# CTHT_0004740 ribose-phosphate diphosphokinase, Chaetomium thermophilum

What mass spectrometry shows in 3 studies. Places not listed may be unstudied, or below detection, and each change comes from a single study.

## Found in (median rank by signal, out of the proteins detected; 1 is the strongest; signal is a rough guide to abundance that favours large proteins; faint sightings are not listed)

  cultured cells: rank 1000 of 5000 (1 study)
  mycelium: rank 1000 of 3700 (1 study)

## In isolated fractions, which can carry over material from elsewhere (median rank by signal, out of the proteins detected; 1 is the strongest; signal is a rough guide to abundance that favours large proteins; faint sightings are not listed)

  cultured cells, high-molecular-weight SEC fractions: rank 310 of 3000 (1 study)